# ARD1 – Acireductone dioxygenase 1 in Arabidopsis thaliana

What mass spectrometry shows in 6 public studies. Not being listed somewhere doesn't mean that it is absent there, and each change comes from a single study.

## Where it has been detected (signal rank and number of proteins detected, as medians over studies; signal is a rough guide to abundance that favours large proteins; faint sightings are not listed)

  seedling [rank 4200 of 6100 (1 study)]

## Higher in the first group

  leaves of mature rosette of Arabidopsis thaliana | ciaf1-1 mutant vs wild type Col-0 | 2.3x (n=2)
  leaves of 28-day-old Arabidopsis thaliana plants | pNHP1 line vs wild type | quantified only in pNHP1 (n=3)
  leaves of 28-day-old Arabidopsis thaliana plants | pNHP2 line vs wild type | quantified only in pNHP2 (n=3)
  12-day-old Arabidopsis thaliana seedlings | snap33-1 mutant vs wild type | 3.7x (n=3)
  whole Arabidopsis thaliana plants | var1-1 mutant vs wild type, under cold stress at 12 °C | quantified only in var1 cold (n=3)
  Arabidopsis thaliana plants | nitrogen starvation vs control with nitrogen, in atg5 knockout | 3.9x (n=4)
  Arabidopsis thaliana plants | nitrogen starvation vs control with nitrogen, in atg7 knockout | 16x (n=4)
  Arabidopsis thaliana plants | nitrogen starvation vs control with nitrogen, in atg8 nine-gene mutant | 4.8x (n=4)